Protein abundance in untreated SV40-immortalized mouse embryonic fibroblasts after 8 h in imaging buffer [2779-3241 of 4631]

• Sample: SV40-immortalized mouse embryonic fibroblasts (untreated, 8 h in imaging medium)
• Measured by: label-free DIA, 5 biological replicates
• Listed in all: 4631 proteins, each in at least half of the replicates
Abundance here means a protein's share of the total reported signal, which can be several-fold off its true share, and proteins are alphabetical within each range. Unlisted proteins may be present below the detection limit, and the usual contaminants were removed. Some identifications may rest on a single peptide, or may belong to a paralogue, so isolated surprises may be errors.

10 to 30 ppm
Aak1 (AP2-associated protein kinase 1); Acsl5 (Long-chain-fatty-acid--CoA ligase 5); Acta1 (Actin, alpha skeletal muscle); Acyp1 (Acylphosphatase-1); Add3 (Gamma-adducin); Adgrl2 (Adhesion G protein-coupled receptor L2); Afg3l1 (Mitochondrial inner membrane m-AAA protease component AFG3L1); Agfg2 (Arf-GAP domain and FG repeat-containing protein 2); Agk (Acylglycerol kinase, mitochondrial); Ak4 (Adenylate kinase 4, mitochondrial); Akap8l (A-kinase anchor protein 8-like); Akt1s1 (Proline-rich AKT1 substrate 1); Akt2 (RAC-beta serine/threonine-protein kinase); Anapc2 (Anaphase-promoting complex subunit 2); Anapc7 (Anaphase-promoting complex subunit 7); Angptl1 (Angiopoietin-related protein 1); Ano10 (Anoctamin-10).
Apip (Methylthioribulose-1-phosphate dehydratase); Arfgef2 (Brefeldin A-inhibited guanine nucleotide-exchange protein 2); Armc6 (Armadillo repeat-containing protein 6); Arsb (Arylsulfatase B); Asf1a (Histone chaperone ASF1A); Atf1 (Cyclic AMP-dependent transcription factor ATF-1); Atp6v1g1 (V-type proton ATPase subunit G 1); Babam1 (BRISC and BRCA1-A complex member 1); Babam2 (BRISC and BRCA1-A complex member 2); Bccip (BRCA2 and CDKN1A-interacting protein); Bpnt2 (Golgi-resident adenosine 3',5'-bisphosphate 3'-phosphatase); Brd4 (Bromodomain-containing protein 4); Bud31 (Protein BUD31 homolog); Cav2 (Caveolin-2); Ccdc134 (Coiled-coil domain-containing protein 134); Ccnb1 (G2/mitotic-specific cyclin-B1); Ccnl1 (Cyclin-L1).
Cd2bp2 (CD2 antigen cytoplasmic tail-binding protein 2); Cd47 (Leukocyte surface antigen CD47); Cdca8 (Borealin); Cdh13 (Cadherin-13); Cdk12 (Cyclin-dependent kinase 12); Cdk7 (Cyclin-dependent kinase 7); Cds2 (Phosphatidate cytidylyltransferase 2); Cep43 (Centrosomal protein 43); Cep55 (Centrosomal protein of 55 kDa); Cept1 (Choline/ethanolaminephosphotransferase 1); Cers5 (Ceramide synthase 5); Cert1 (Ceramide transfer protein); Cfap36 (Cilia- and flagella-associated protein 36); Champ1 (Chromosome alignment-maintaining phosphoprotein 1); Chchd2 (Coiled-coil-helix-coiled-coil-helix domain-containing protein 2); Chmp2b (Charged multivesicular body protein 2b); Chmp3 (Charged multivesicular body protein 3).
Cit (Citron Rho-interacting kinase); Clip2 (CAP-Gly domain-containing linker protein 2); Cnot10 (CCR4-NOT transcription complex subunit 10); Cnot2 (CCR4-NOT transcription complex subunit 2); Cog2 (Conserved oligomeric Golgi complex subunit 2); Cog3 (Conserved oligomeric Golgi complex subunit 3); Commd9 (COMM domain-containing protein 9); Comtd1 (Catechol O-methyltransferase domain-containing protein 1); Cpt1a (Carnitine O-palmitoyltransferase 1, liver isoform); Csrp2 (Cysteine and glycine-rich protein 2); Ctcf (Transcriptional repressor CTCF); Cux1 (Protein CASP); Cwf19l1 (CWF19-like protein 1); Dab2 (Disabled homolog 2); Dcaf7 (DDB1- and CUL4-associated factor 7); Dclk1 (Serine/threonine-protein kinase DCLK1); Dcun1d5 (DCN1-like protein 5).
Ddx10 (Probable ATP-dependent RNA helicase DDX10); Ddx24 (ATP-dependent RNA helicase DDX24); Ddx55 (ATP-dependent RNA helicase DDX55); Dennd10 (DENN domain-containing protein 10); Dera (Deoxyribose-phosphate aldolase); Dhodh (Dihydroorotate dehydrogenase (quinone), mitochondrial); Dhrs7b (Dehydrogenase/reductase SDR family member 7B); Dhx8 (ATP-dependent RNA helicase DHX8); Dnaja3 (DnaJ homolog subfamily A member 3, mitochondrial); Dock11 (Dedicator of cytokinesis protein 11); Dok1 (Docking protein 1); Dph2 (2-(3-amino-3-carboxypropyl)histidine synthase subunit 2); Drap1 (Dr1-associated corepressor); Dtymk (Thymidylate kinase); Dus3l (tRNA-dihydrouridine(47) synthase [NAD(P)(+)]-like); Edc3 (Enhancer of mRNA-decapping protein 3); Eif4e2 (Eukaryotic translation initiation factor 4E type 2).
Elovl1 (Very long chain fatty acid elongase 1); Elovl4 (Very long chain fatty acid elongase 4); Elp5 (Elongator complex protein 5); Emc4 (ER membrane protein complex subunit 4); Eml4 (Echinoderm microtubule-associated protein-like 4); Ensa (Alpha-endosulfine); Epb41l1 (Band 4.1-like protein 1); Epdr1 (Mammalian ependymin-related protein 1); Erap1 (Endoplasmic reticulum aminopeptidase 1); Ergic2 (Endoplasmic reticulum-Golgi intermediate compartment protein 2); Eri1 (3'-5' exoribonuclease 1); Ethe1 (Persulfide dioxygenase ETHE1, mitochondrial); Exoc1 (Exocyst complex component 1); Fads1 (Acyl-CoA (8-3)-desaturase); Fam111a (Serine protease FAM111A); Fam3c (Protein FAM3C); Fam91a1 (Protein FAM91A1).
Fgd5 (FYVE, RhoGEF and PH domain-containing protein 5); Fmnl3 (Formin-like protein 3); FRRS1 (Ferric-chelate reductase 1); Fxn (Frataxin, mitochondrial); Fyn (Tyrosine-protein kinase Fyn); Gabarapl1 (Gamma-aminobutyric acid receptor-associated protein-like 1); Gabpa (GA-binding protein alpha chain); Gamt (Guanidinoacetate N-methyltransferase); Gcsh (Glycine cleavage system H protein, mitochondrial); Gga1 (ADP-ribosylation factor-binding protein GGA1); Gid8 (Glucose-induced degradation protein 8 homolog); Gins4 (DNA replication complex GINS protein SLD5); Gipc1 (PDZ domain-containing protein GIPC1); Glce (D-glucuronyl C5-epimerase); Gmppa (Mannose-1-phosphate guanylyltransferase regulatory subunit alpha); Gna13 (Guanine nucleotide-binding protein subunit alpha-13); Gnao1 (Guanine nucleotide-binding protein G(o) subunit alpha).
Gosr2 (Golgi SNAP receptor complex member 2); Gpaa1 (GPI-anchor transamidase component GPAA1); Grk2 (Beta-adrenergic receptor kinase 1); Grpel2 (GrpE protein homolog 2, mitochondrial); Hacd2 (Very-long-chain (3R)-3-hydroxyacyl-CoA dehydratase 2); Haus5 (HAUS augmin-like complex subunit 5); Hccs (Holocytochrome c-type synthase); Hexim1 (Protein HEXIM1); Hgh1 (Protein HGH1 homolog); Hibch (3-hydroxyisobutyryl-CoA hydrolase, mitochondrial); Hmbs (Porphobilinogen deaminase); Hmgcl (Hydroxymethylglutaryl-CoA lyase, mitochondrial); Hmmr (Hyaluronan mediated motility receptor); Hspb1 (Heat shock protein beta-1); Inppl1 (Phosphatidylinositol 3,4,5-trisphosphate 5-phosphatase 2); Ints6 (Integrator complex subunit 6); Ints9 (Integrator complex subunit 9).
Isg15 (Ubiquitin-like protein ISG15); Isg20l2 (Interferon-stimulated 20 kDa exonuclease-like 2); Jmjd6 (Bifunctional arginine demethylase and lysyl-hydroxylase JMJD6); Kcmf1 (E3 ubiquitin-protein ligase KCMF1); Khdc4 (KH homology domain-containing protein 4); Kif20a (Kinesin-like protein KIF20A); Kif22 (Kinesin-like protein KIF22); L2hgdh (L-2-hydroxyglutarate dehydrogenase, mitochondrial); Lactb2 (Endoribonuclease LACTB2); Lamtor2 (Ragulator complex protein LAMTOR2); Lancl2 (LanC-like protein 2); Lgmn (Legumain); Lrrc8c (Volume-regulated anion channel subunit LRRC8C); Lsm12 (Protein LSM12); Lsm14b (Protein LSM14 homolog B); Lypla2 (Acyl-protein thioesterase 2); Macroh2a2 (Core histone macro-H2A.2).
Mafg (Transcription factor MafG); Mak16 (Protein MAK16 homolog); Man1a2 (Mannosyl-oligosaccharide 1,2-alpha-mannosidase IB); Man1b1 (Endoplasmic reticulum mannosyl-oligosaccharide 1,2-alpha-mannosidase); Map2k4 (Dual specificity mitogen-activated protein kinase kinase 4); Map3k20 (Mitogen-activated protein kinase kinase kinase 20); Map6 (Microtubule-associated protein 6); Mbnl1 (Muscleblind-like protein 1); Mecp2 (Methyl-CpG-binding protein 2); Med20 (Mediator of RNA polymerase II transcription subunit 20); Med22 (Mediator of RNA polymerase II transcription subunit 22); Mettl13 (eEF1A lysine and N-terminal methyltransferase); Mfap1 (Microfibrillar-associated protein 1); Mgat2 (Alpha-1,6-mannosyl-glycoprotein 2-beta-N-acetylglucosaminyltransferase); Micu1 (Calcium uptake protein 1, mitochondrial); Mmp2 (72 kDa type IV collagenase); Mob4 (MOB-like protein phocein).
Morf4l1 (Mortality factor 4-like protein 1); Mprip (Myosin phosphatase Rho-interacting protein); Mrpl11 (Large ribosomal subunit protein uL11m); Mrpl22 (Large ribosomal subunit protein uL22m); Mrpl27 (Large ribosomal subunit protein bL27m); Mrpl40 (Large ribosomal subunit protein mL40); Mrpl41 (Large ribosomal subunit protein mL41); Mrpl46 (Large ribosomal subunit protein mL46); Mrpl58 (Large ribosomal subunit protein mL62); Mrps11 (Small ribosomal subunit protein uS11m); Mrps30 (Large ribosomal subunit protein mL65); Mrps35 (Small ribosomal subunit protein mS35); Mrps7 (Small ribosomal subunit protein uS7m); Mtarc2 (Mitochondrial amidoxime reducing component 2); Mtatp8 (ATP synthase F(0) complex subunit 8); Mtch1 (Mitochondrial carrier homolog 1); Mtnd1 (NADH-ubiquinone oxidoreductase chain 1).
Mtnd4 (NADH-ubiquinone oxidoreductase chain 4); Mtres1 (Mitochondrial transcription rescue factor 1); Myd88 (Myeloid differentiation primary response protein MyD88); Myl9 (Myosin regulatory light polypeptide 9); Myo9b (Unconventional myosin-IXb); Naa30 (N-alpha-acetyltransferase 30); Nanp (N-acylneuraminate-9-phosphatase); Ndc80 (Kinetochore protein NDC80 homolog); Ndufb2 (NADH dehydrogenase [ubiquinone] 1 beta subcomplex subunit 2, mitochondrial); Ndufb7 (NADH dehydrogenase [ubiquinone] 1 beta subcomplex subunit 7); Ndufs5 (NADH dehydrogenase [ubiquinone] iron-sulfur protein 5); Ndufs6 (NADH dehydrogenase [ubiquinone] iron-sulfur protein 6, mitochondrial); Necap1 (Adaptin ear-binding coat-associated protein 1); Necap2 (Adaptin ear-binding coat-associated protein 2); Nek7 (Serine/threonine-protein kinase Nek7); Nfib (Nuclear factor 1 B-type); Nptn (Neuroplastin).
Ntmt1 (N-terminal Xaa-Pro-Lys N-methyltransferase 1); Nub1 (NEDD8 ultimate buster 1); Nubp2 (Cytosolic Fe-S cluster assembly factor NUBP2); Nudcd3 (NudC domain-containing protein 3); Nudt3 (Diphosphoinositol polyphosphate phosphohydrolase 1); Nusap1 (Nucleolar and spindle-associated protein 1); Osbpl11 (Oxysterol-binding protein-related protein 11); Otud7b (OTU domain-containing protein 7B); Pard3 (Partitioning defective 3 homolog); Parvb (Beta-parvin); Pawr (PRKC apoptosis WT1 regulator protein); Paxbp1 (PAX3- and PAX7-binding protein 1); Pbrm1 (Protein polybromo-1); Pccb (Propionyl-CoA carboxylase beta chain, mitochondrial); Pcid2 (PCI domain-containing protein 2); Pcm1 (Pericentriolar material 1 protein); Pdcd2 (Programmed cell death protein 2).
Pde6d (Retinal rod rhodopsin-sensitive cGMP 3',5'-cyclic phosphodiesterase subunit delta); Pdlim2 (PDZ and LIM domain protein 2); Pdxk (Pyridoxal kinase); Pef1 (Peflin); Phf6 (PHD finger protein 6); Phldb1 (Pleckstrin homology-like domain family B member 1); Piezo1 (Piezo-type mechanosensitive ion channel component 1); Pigk (GPI-anchor transamidase); Plgrkt (Plasminogen receptor (KT)); Pno1 (RNA-binding protein PNO1); Pofut2 (GDP-fucose protein O-fucosyltransferase 2); Pold1 (DNA polymerase delta catalytic subunit); Pole (DNA polymerase epsilon catalytic subunit A); Polr1b (DNA-directed RNA polymerase I subunit RPA2); Polr1d (DNA-directed RNA polymerases I and III subunit RPAC2); Polr2g (DNA-directed RNA polymerase II subunit RPB7); Polr2l (DNA-directed RNA polymerases I, II, and III subunit RPABC5).
Pon2 (Serum paraoxonase/arylesterase 2); Ppil4 (Peptidyl-prolyl cis-trans isomerase-like 4); Ppm1a (Protein phosphatase 1A); Ppp1r21 (Protein phosphatase 1 regulatory subunit 21); Prkca (Protein kinase C alpha type); Prmt3 (Protein arginine N-methyltransferase 3); Prmt7 (Protein arginine N-methyltransferase 7); Prorsd1 (Prolyl-tRNA synthetase associated domain-containing protein 1); Prpf39 (Pre-mRNA-processing factor 39); Prune1 (Exopolyphosphatase PRUNE1); Psmg3 (Proteasome assembly chaperone 3); Ptbp2 (Polypyrimidine tract-binding protein 2); Ptgr3 (Prostaglandin reductase-3); Ptgs1 (Prostaglandin G/H synthase 1); Ptpra (Receptor-type tyrosine-protein phosphatase alpha); Pwp1 (Periodic tryptophan protein 1 homolog); Pygm (Glycogen phosphorylase, muscle form).
Q3TQI7 (Splicing factor C9orf78 homolog); Qtrt1 (Queuine tRNA-ribosyltransferase catalytic subunit 1); Rab12 (Ras-related protein Rab-12); Rabep2 (Rab GTPase-binding effector protein 2); Ralb (Ras-related protein Ral-B); Ranbp10 (Ran-binding protein 10); Rbm15b (Putative RNA-binding protein 15B); Rcor1 (REST corepressor 1); Rdh13 (Retinol dehydrogenase 13); Reep5 (Receptor expression-enhancing protein 5); Rex1bd (Required for excision 1-B domain-containing protein); Rhog (Rho-related GTP-binding protein RhoG); Rhot1 (Mitochondrial Rho GTPase 1); Rimoc1 (RAB7A-interacting MON1-CCZ1 complex subunit 1); Rin1 (Ras and Rab interactor 1); Rnf2 (E3 ubiquitin-protein ligase RING2); Rnf20 (E3 ubiquitin-protein ligase BRE1A).
Rps6ka4 (Ribosomal protein S6 kinase alpha-4); Rrp1b (Ribosomal RNA processing protein 1 homolog B); Rrp7a (Ribosomal RNA-processing protein 7 homolog A); Rsrc1 (Serine/Arginine-related protein 53); Safb2 (Scaffold attachment factor B2); Sash1 (SAM and SH3 domain-containing protein 1); Sbno1 (Protein strawberry notch homolog 1); Scoc (Short coiled-coil protein); Sdf4 (45 kDa calcium-binding protein); Septin10 (Septin-10); Setd7 (Histone-lysine N-methyltransferase SETD7); Sirt2 (NAD-dependent protein deacetylase sirtuin-2); Slbp (Histone RNA hairpin-binding protein); Slc30a7 (Zinc transporter 7); Slc33a1 (Acetyl-coenzyme A transporter 1); Slc4a7 (Sodium bicarbonate cotransporter 3); Slc6a6 (Sodium- and chloride-dependent taurine transporter).
Slmap (Sarcolemmal membrane-associated protein); Smap (Small acidic protein); Smarcd3 (SWI/SNF-related matrix-associated actin-dependent regulator of chromatin subfamily D member 3); Smc5 (Structural maintenance of chromosomes protein 5); Smndc1 (Survival of motor neuron-related-splicing factor 30); Snap29 (Synaptosomal-associated protein 29); Snx8 (Sorting nexin-8); Spcs1 (Signal peptidase complex subunit 1); Specc1l (Cytospin-A); Spg21 (Maspardin); Spryd4 (SPRY domain-containing protein 4); Srbd1 (S1 RNA-binding domain-containing protein 1); Srp9 (Signal recognition particle 9 kDa protein); Stam2 (Signal transducing adapter molecule 2); Stim1 (Stromal interaction molecule 1); Stk38 (Serine/threonine-protein kinase 38); Stx5 (Syntaxin-5).
Stx7 (Syntaxin-7); Stxbp3 (Syntaxin-binding protein 3); Tacc3 (Transforming acidic coiled-coil-containing protein 3); Tax1bp3 (Tax1-binding protein 3); Tbc1d8b (TBC1 domain family member 8B); Tbcc (Tubulin-specific chaperone C); Tbl1xr1 (F-box-like/WD repeat-containing protein TBL1XR1); Tead1 (Transcriptional enhancer factor TEF-1); Thada (tRNA (32-2'-O)-methyltransferase regulator THADA); Them6 (Protein THEM6); Thyn1 (Thymocyte nuclear protein 1); Timm17b (Mitochondrial import inner membrane translocase subunit Tim17-B); Timm23 (Mitochondrial import inner membrane translocase subunit Tim23); Timm8b (Mitochondrial import inner membrane translocase subunit Tim8 B); Timm9 (Mitochondrial import inner membrane translocase subunit Tim9); Tjp2 (Tight junction protein 2); Tmed1 (Transmembrane emp24 domain-containing protein 1).
Tmed3 (Transmembrane emp24 domain-containing protein 3); Tmem11 (Transmembrane protein 11, mitochondrial); Tmem115 (Transmembrane protein 115); Tmem14c (Transmembrane protein 14C); Toe1 (Target of EGR1 protein 1); Tp53bp1 (TP53-binding protein 1); Tradd (Tumor necrosis factor receptor type 1-associated DEATH domain protein); Trappc12 (Trafficking protein particle complex subunit 12); Trappc4 (Trafficking protein particle complex subunit 4); Trim32 (E3 ubiquitin-protein ligase TRIM32); Trim56 (E3 ubiquitin-protein ligase TRIM56); Trmt2a (tRNA (uracil-5-)-methyltransferase homolog A); Tubb2b (Tubulin beta-2B chain); Txn2 (Thioredoxin, mitochondrial); Txndc9 (Thioredoxin domain-containing protein 9); Ubl5 (Ubiquitin-like protein 5); Ubp1 (Upstream-binding protein 1).
Uqcrh (Cytochrome b-c1 complex subunit 6, mitochondrial); Urm1 (Ubiquitin-related modifier 1); Utp25 (U3 small nucleolar RNA-associated protein 25 homolog); Vamp7 (Vesicle-associated membrane protein 7); Vcpip1 (Deubiquitinating protein VCPIP1); Virma (Protein virilizer homolog); Vps26c (Vacuolar protein sorting-associated protein 26C); Vps4a (Vacuolar protein sorting-associated protein 4A); Vwa5a (von Willebrand factor A domain-containing protein 5A); Washc3 (WASH complex subunit 3); Wasl (Actin nucleation-promoting factor WASL); Wdr26 (WD repeat-containing protein 26); Yipf5 (Protein YIPF5); Ythdf2 (YTH domain-containing family protein 2); Zc3h14 (Zinc finger CCCH domain-containing protein 14); Zdhhc20 (Palmitoyltransferase ZDHHC20); Zfpl1 (Zinc finger protein-like 1).
Znf148 (Zinc finger protein 148); Znf512 (Zinc finger protein 512); Zng1 (Zinc-regulated GTPase metalloprotein activator 1); Zswim8 (Zinc finger SWIM domain-containing protein 8); Zwilch (Protein zwilch homolog).

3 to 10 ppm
Abhd5 (1-acylglycerol-3-phosphate O-acyltransferase ABHD5); Agap3 (Arf-GAP with GTPase, ANK repeat and PH domain-containing protein 3); Akap1 (A-kinase anchor protein 1, mitochondrial); Ascc3 (Activating signal cointegrator 1 complex subunit 3); Atp6v0a2 (V-type proton ATPase 116 kDa subunit a 2); Brk1 (Protein BRICK1); Bsdc1 (BSD domain-containing protein 1); Cbfb (Core-binding factor subunit beta); Cc2d1b (Coiled-coil and C2 domain-containing protein 1B); Ccdc50 (Coiled-coil domain-containing protein 50); Ccdc86 (Coiled-coil domain-containing protein 86); Ciao2b (Cytosolic iron-sulfur assembly component 2B); Ckap2 (Cytoskeleton-associated protein 2); Crot (Peroxisomal carnitine O-octanoyltransferase); Cul7 (Cullin-7); Dck (Deoxycytidine kinase); Ddx49 (Probable ATP-dependent RNA helicase DDX49); Dmap1 (DNA methyltransferase 1-associated protein 1); Dnaaf5 (Dynein axonemal assembly factor 5); Dr1 (Protein Dr1); Efl1 (Elongation factor-like GTPase 1); Eif1a (Eukaryotic translation initiation factor 1A); Eif2ak2 (Interferon-induced, double-stranded RNA-activated protein kinase).
Elp6 (Elongator complex protein 6); Emb (Embigin); Exoc5 (Exocyst complex component 5); Fam177a1 (Protein FAM177A1); Fam210a (Protein FAM210A); Fbxo2 (F-box only protein 2); Fcf1 (rRNA-processing protein FCF1 homolog); Fez2 (Fasciculation and elongation protein zeta-2); Fntb (Protein farnesyltransferase subunit beta); Fut8 (Alpha-(1,6)-fucosyltransferase); Galk2 (N-acetylgalactosamine kinase); Gbe1 (1,4-alpha-glucan-branching enzyme); Gsdme (Gasdermin-E); Gyg1 (Glycogenin-1); Hagh (Hydroxyacylglutathione hydrolase, mitochondrial); Hars2 (Histidine--tRNA ligase, mitochondrial); Itga3 (Integrin alpha-3); Itgb5 (Integrin beta-5); Kazn (Kazrin); Kdm2a (Lysine-specific demethylase 2A); Lemd2 (LEM domain-containing protein 2); Lpcat1 (Lysophosphatidylcholine acyltransferase 1); Mapk8 (Mitogen-activated protein kinase 8).
Med10 (Mediator of RNA polymerase II transcription subunit 10); Mff (Mitochondrial fission factor); Mrpl24 (Large ribosomal subunit protein uL24m); Mrpl49 (Large ribosomal subunit protein mL49); Mrps15 (Small ribosomal subunit protein uS15m); Napg (Gamma-soluble NSF attachment protein); Ncald (Neurocalcin-delta); Ndufa6 (NADH dehydrogenase [ubiquinone] 1 alpha subcomplex subunit 6); Nedd1 (Protein NEDD1); Nosip (Nitric oxide synthase-interacting protein); Oxa1l (Mitochondrial inner membrane protein OXA1L); Pcbp4 (Poly(rC)-binding protein 4); Pdpk1 (3-phosphoinositide-dependent protein kinase 1); Pgs1 (CDP-diacylglycerol--glycerol-3-phosphate 3-phosphatidyltransferase, mitochondrial); Pikfyve (1-phosphatidylinositol 3-phosphate 5-kinase); Plcg1 (1-phosphatidylinositol 4,5-bisphosphate phosphodiesterase gamma-1); Ppwd1 (Peptidylprolyl isomerase domain and WD repeat-containing protein 1); Ptgfrn (Prostaglandin F2 receptor negative regulator); Ptp4a2/Ptp4a1 (Protein tyrosine phosphatase type IVA 2); Pygl (Glycogen phosphorylase, liver form); Rbm7 (RNA-binding protein 7); Scamp2 (Secretory carrier-associated membrane protein 2); Scrn1 (Secernin-1).
Scyl2 (SCY1-like protein 2); Sh3bgrl2 (SH3 domain-binding glutamic acid-rich-like protein 2); Sik3 (Serine/threonine-protein kinase SIK3); Slc39a7 (Zinc transporter SLC39A7); Slc7a6 (Y+L amino acid transporter 2); Smap1 (Stromal membrane-associated protein 1); Sra1 (Steroid receptor RNA activator 1); Ssu72 (RNA polymerase II subunit A C-terminal domain phosphatase SSU72); Stk17b (Serine/threonine-protein kinase 17B); Ston1 (Stonin-1); Sypl1 (Synaptophysin-like protein 1); Szrd1 (SUZ RNA-binding domain-containing); Tamm41 (Phosphatidate cytidylyltransferase, mitochondrial); Tanc1 (Protein TANC1); Tars2 (Threonine--tRNA ligase, mitochondrial); Thoc3 (THO complex subunit 3); Tjap1 (Tight junction-associated protein 1); Tnip1 (TNFAIP3-interacting protein 1); Tomm20 (Mitochondrial import receptor subunit TOM20 homolog); Trim33 (E3 ubiquitin-protein ligase TRIM33); Tsen34 (tRNA-splicing endonuclease subunit Sen34); Ttc39b (Tetratricopeptide repeat protein 39B); Tubgcp3 (Gamma-tubulin complex component 3).
Txnl4a (Thioredoxin-like protein 4A); Ubr2 (E3 ubiquitin-protein ligase UBR2); Uevld (Ubiquitin-conjugating enzyme E2 variant 3); Ufsp2 (Ufm1-specific protease 2); Uqcr11 (Cytochrome b-c1 complex subunit 10); Wbp4 (WW domain-binding protein 4); Wdr44 (WD repeat-containing protein 44); Xpnpep3 (Xaa-Pro aminopeptidase 3); Xxylt1 (Xyloside xylosyltransferase 1).